**SpCas9-Flag interacting proteins in human MDA-MB-231 breast cancer cells**

Human MDA-MB-231 triple-negative breast cancer cells were transduced with a lentivirus expressing Flag-tagged SpCas9 or with an empty control vector, and anti-Flag immunoprecipitates were compared to identify Cas9-associated proteins. SpCas9 is the bacterial RNA-guided nuclease behind CRISPR editing; its stable expression increased the growth of these cells. Ribosomal proteins bound by Cas9 were proposed to link it to activation of the mTORC2 growth-signalling complex.

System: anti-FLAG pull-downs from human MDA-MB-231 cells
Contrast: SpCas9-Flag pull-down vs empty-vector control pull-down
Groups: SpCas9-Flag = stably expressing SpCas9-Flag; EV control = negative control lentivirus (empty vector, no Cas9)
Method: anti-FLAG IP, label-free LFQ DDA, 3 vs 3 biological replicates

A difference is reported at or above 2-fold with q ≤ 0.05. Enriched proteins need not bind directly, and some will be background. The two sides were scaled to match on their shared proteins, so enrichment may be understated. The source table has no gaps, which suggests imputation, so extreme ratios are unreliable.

Of 610 proteins tested, 99 were enriched.

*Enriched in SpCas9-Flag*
TOP1 DNA topoisomerase 1 [P11387]; 24x, 3/3 agree, q=0.003
ALYREF THO complex subunit 4 [Q86V81]; 18x, 3/3 agree, q=0.002
EXOSC2 Exosome complex component RRP4 [Q13868]; 15x, 3/3 agree, q=0.003
TRIM28 Transcription intermediary factor 1-beta [Q13263]; 13x, 3/3 agree, q=0.003
RUVBL2 RuvB-like 2 [Q9Y230]; 11x, 3/3 agree, q=0.004
BAG2 BAG family molecular chaperone regulator 2 [O95816]; 11x, 3/3 agree, q=0.0008
DHX9 ATP-dependent RNA helicase A [Q08211]; 11x, 3/3 agree, q=0.003
EIF2S1 Eukaryotic translation initiation factor 2 subunit 1 [P05198]; 11x, 3/3 agree, q=0.03
HUWE1 E3 ubiquitin-protein ligase HUWE1 [Q7Z6Z7]; 9.6x, 3/3 agree, q=0.02
EXOSC7 Exosome complex component RRP42 [Q15024]; 9x, 3/3 agree, q=0.003
RFC4 Replication factor C subunit 4 [P35249]; 8.7x, 3/3 agree, q=0.002
HNRNPF Heterogeneous nuclear ribonucleoprotein F [P52597]; 8.6x, 3/3 agree, q=0.004
G3BP2 Ras GTPase-activating protein-binding protein 2 [Q9UN86]; 8.6x, 3/3 agree, q=0.006
LYAR Cell growth-regulating nucleolar protein [Q9NX58]; 8.6x, 3/3 agree, q=0.004
RCN2 Reticulocalbin-2 [Q14257]; 8.4x, 3/3 agree, q=0.002
PPP1R15A Protein phosphatase 1 regulatory subunit 15A [O75807]; 8.3x, 3/3 agree, q=0.006
CAVIN1 Caveolae-associated protein 1 [Q6NZI2]; 8x, 3/3 agree, q=0.03
EXOSC3 Exosome complex component RRP40 [Q9NQT5]; 7.8x, 3/3 agree, q=0.001
NUSAP1 Nucleolar and spindle-associated protein 1 [Q9BXS6]; 7.8x, 3/3 agree, q=0.006
RFC1 Replication factor C subunit 1 [P35251]; 7.4x, 3/3 agree, q=0.02
GTPBP4 GTP-binding protein 4 [Q9BZE4]; 7.1x, 3/3 agree, q=0.003
CDC5L Cell division cycle 5-like protein [Q99459]; 6.8x, 3/3 agree, q=0.04
EIF5B Eukaryotic translation initiation factor 5B [O60841]; 6.7x, 3/3 agree, q=0.007
BCAS2 Pre-mRNA-splicing factor SPF27 [O75934]; 6.4x, 3/3 agree, q=0.006
BANF1 Barrier-to-autointegration factor [O75531]; 6.3x, 3/3 agree, q=0.002
EIF2S2 Eukaryotic translation initiation factor 2 subunit 2 [P20042]; 6.1x, 3/3 agree, q=0.007
MAP4 Microtubule-associated protein 4 [P27816]; 6x, 3/3 agree, q=0.008
MAGED2 Melanoma-associated antigen D2 [Q9UNF1]; 5.9x, 3/3 agree, q=0.008
PJA2 E3 ubiquitin-protein ligase Praja-2 [O43164]; 5.8x, 3/3 agree, q=0.003
NAT10 RNA cytidine acetyltransferase [Q9H0A0]; 5.6x, 3/3 agree, q=0.05
RUVBL1 RuvB-like 1 [Q9Y265]; 5.6x, 3/3 agree, q=0.02
EIF2AK2 Interferon-induced, double-stranded RNA-activated protein kinase [P19525]; 5.6x, 3/3 agree, q=0.01
LARP1 La-related protein 1 [Q6PKG0]; 5.5x, 3/3 agree, q=0.003
DDX55 ATP-dependent RNA helicase DDX55 [Q8NHQ9]; 5.4x, 3/3 agree, q=0.04
STAU1 Double-stranded RNA-binding protein Staufen homolog 1 [O95793]; 5.4x, 3/3 agree, q=0.006
MATR3 Matrin-3 [P43243]; 5.4x, 3/3 agree, q=0.006
GNL3 Guanine nucleotide-binding protein-like 3 [Q9BVP2]; 5.4x, 3/3 agree, q=0.02
DYNC1H1 Cytoplasmic dynein 1 heavy chain 1 [Q14204]; 5.3x, 3/3 agree, q=0.006
CKAP4 Cytoskeleton-associated protein 4 [Q07065]; 5.2x, 3/3 agree, q=0.02
MACROH2A1 Core histone macro-H2A.1 [O75367]; 5.1x, 3/3 agree, q=0.03
NAP1L1 Nucleosome assembly protein 1-like 1 [P55209]; 5x, 3/3 agree, q=0.006
EXOSC9 Exosome complex component RRP45 [Q06265]; 5x, 3/3 agree, q=0.01
TSR1 Pre-rRNA-processing protein TSR1 homolog [Q2NL82]; 4.9x, 3/3 agree, q=0.02
RFC5 Replication factor C subunit 5 [P40937]; 4.9x, 3/3 agree, q=0.01
LTV1 Protein LTV1 homolog [Q96GA3]; 4.7x, 3/3 agree, q=0.02
BRIX1 Ribosome biogenesis protein BRX1 homolog [Q8TDN6]; 4.6x, 3/3 agree, q=0.04
PLRG1 Pleiotropic regulator 1 [O43660]; 4.5x, 3/3 agree, q=0.008
HNRNPC/HNRNPCL4/HNRNPCL1/… Heterogeneous nuclear ribonucleoproteins C1/C2 [P07910]; 4.4x, 3/3 agree, q=0.003
IFI16 Gamma-interferon-inducible protein 16 [Q16666]; 4.2x, 3/3 agree, q=0.007
RFC2 Replication factor C subunit 2 [P35250]; 4.1x, 3/3 agree, q=0.01
MTDH Protein LYRIC [Q86UE4]; 3.9x, 3/3 agree, q=0.03
KRR1 KRR1 small subunit processome component homolog [Q13601]; 3.8x, 3/3 agree, q=0.02
SRP14 Signal recognition particle 14 kDa protein [P37108]; 3.8x, 3/3 agree, q=0.04
SYNCRIP Heterogeneous nuclear ribonucleoprotein Q [O60506]; 3.8x, 3/3 agree, q=0.03
RPL30 Large ribosomal subunit protein eL30 [P62888]; 3.8x, 3/3 agree, q=0.05
TRIM25 E3 ubiquitin/ISG15 ligase TRIM25 [Q14258]; 3.8x, 3/3 agree, q=0.01
RPL23A Large ribosomal subunit protein uL23 [P62750]; 3.6x, 3/3 agree, q=0.004
RPL10 Large ribosomal subunit protein uL16 [P27635]; 3.5x, 3/3 agree, q=0.003
LRRC59 Leucine-rich repeat-containing protein 59 [Q96AG4]; 3.5x, 3/3 agree, q=0.03
DHX30 ATP-dependent RNA helicase DHX30 [Q7L2E3]; 3.4x, 3/3 agree, q=0.04
MAP7D3 MAP7 domain-containing protein 3 [Q8IWC1]; 3.4x, 3/3 agree, q=0.02
RPS24 Small ribosomal subunit protein eS24 [P62847]; 3.3x, 3/3 agree, q=0.0004
RPL31 Large ribosomal subunit protein eL31 [P62899]; 3.3x, 3/3 agree, q=0.001
NPM1 Nucleophosmin [P06748]; 3.2x, 3/3 agree, q=0.0007
PRRC2C Protein PRRC2C [Q9Y520]; 3.2x, 3/3 agree, q=0.01
IQGAP1 Ras GTPase-activating-like protein IQGAP1 [P46940]; 3.2x, 3/3 agree, q=0.02
AFG2A ATPase family gene 2 protein homolog A [Q8NB90]; 3.1x, 3/3 agree, q=0.02
RPL17 Large ribosomal subunit protein uL22 [P18621]; 3.1x, 3/3 agree, q=0.007
HP1BP3 Heterochromatin protein 1-binding protein 3 [Q5SSJ5]; 3x, 3/3 agree, q=0.01
ANKRD1 Ankyrin repeat domain-containing protein 1 [Q15327]; 3x, 3/3 agree, q=0.03
SPATS2L SPATS2-like protein [Q9NUQ6]; 3x, 3/3 agree, q=0.005
DDX5 Probable ATP-dependent RNA helicase DDX5 [P17844]; 3x, 3/3 agree, q=0.002
ILF3 Interleukin enhancer-binding factor 3 [Q12906]; 3x, 3/3 agree, q=0.004
HNRNPM Heterogeneous nuclear ribonucleoprotein M [P52272]; 3x, 3/3 agree, q=0.01
NUMA1 Nuclear mitotic apparatus protein 1 [Q14980]; 3x, 3/3 agree, q=0.03
RPS17 Small ribosomal subunit protein eS17 [P08708]; 2.9x, 3/3 agree, q=0.003
EXOSC10 Exosome complex component 10 [Q01780]; 2.9x, 3/3 agree, q=0.01
RPS12 Small ribosomal subunit protein eS12 [P25398]; 2.8x, 3/3 agree, q=0.005
RPL3 Large ribosomal subunit protein uL3 [P39023]; 2.7x, 3/3 agree, q=0.0008
RPL13 Large ribosomal subunit protein eL13 [P26373]; 2.5x, 3/3 agree, q=0.001
PSMA3 Proteasome subunit alpha type-3 [P25788]; 2.5x, 3/3 agree, q=0.05
RPS3A Small ribosomal subunit protein eS1 [P61247]; 2.5x, 3/3 agree, q=0.003
NCL Nucleolin [P19338]; 2.4x, 3/3 agree, q=0.04
RPL6 Large ribosomal subunit protein eL6 [Q02878]; 2.4x, 3/3 agree, q=0.003
RPLP2 Large ribosomal subunit protein P2 [P05387]; 2.4x, 3/3 agree, q=0.004
RPS8 Small ribosomal subunit protein eS8 [P62241]; 2.4x, 3/3 agree, q=0.007
RPLP0/RPLP0P6 Large ribosomal subunit protein uL10 [P05388]; 2.3x, 3/3 agree, q=0.001
RPS15A Small ribosomal subunit protein uS8 [P62244]; 2.3x, 3/3 agree, q=0.002
RPL8 Large ribosomal subunit protein uL2 [P62917]; 2.3x, 3/3 agree, q=0.004
RPS4X Small ribosomal subunit protein eS4, X isoform [P62701]; 2.3x, 3/3 agree, q=0.001
RPL7A Large ribosomal subunit protein eL8 [P62424]; 2.2x, 3/3 agree, q=0.002
H1-4/H1-3 Histone H1.4 [P10412]; 2.2x, 3/3 agree, q=0.009
RPS7 Small ribosomal subunit protein eS7 [P62081]; 2.1x, 3/3 agree, q=0.03
RPL12 Large ribosomal subunit protein uL11 [P30050]; 2.1x, 3/3 agree, q=0.006
YBX1 Y-box-binding protein 1 [P67809]; 2.1x, 3/3 agree, q=0.02
RPL4 Large ribosomal subunit protein uL4 [P36578]; 2.1x, 3/3 agree, q=0.002
RPL14 Large ribosomal subunit protein eL14 [P50914]; 2x, 3/3 agree, q=0.006
RPS9 Small ribosomal subunit protein uS4 [P46781]; 2x, 3/3 agree, q=0.005
RPS2 Small ribosomal subunit protein uS5 [P15880]; 2x, 3/3 agree, q=0.004

Enriched proteins are dominated by nucleic-acid handling factors: DNA topoisomerase 1, the mRNA export adaptor ALYREF, RNA exosome subunits (EXOSC2, EXOSC3, EXOSC7), DHX9, replication factor C subunits and translation initiation factors eIF2 and eIF5B, with ribosomal proteins such as RPS24 and RPL6 also raised. As Cas9 binds RNA and DNA, part of this enrichment may reflect indirect association through nucleic acids.